# EIF4B (Eukaryotic translation initiation factor 4B), Equus caballus

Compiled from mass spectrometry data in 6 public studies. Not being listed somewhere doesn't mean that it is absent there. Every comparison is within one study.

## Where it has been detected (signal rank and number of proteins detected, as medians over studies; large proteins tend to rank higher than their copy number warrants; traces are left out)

• myofibroblasts  no. 470 of 3200 (1 study)
• endometrium  no. 400 of 2000 (1 study)
• right ventricle  no. 1100 of 4600 (1 study)
• left ventricle  no. 1000 of 3600 (2 studies)
• right atrium  no. 1100 of 3900 (2 studies, 1100 to 1200)
• superficial digital flexor tendon  no. 1300 of 4600 (1 study)
• left atrium  no. 1000 of 3100 (3 studies, 630 to 1100)
• common digital extensor tendon  no. 1200 of 3800 (1 study)
• deep digital flexor tendon  no. 1400 of 3900 (1 study)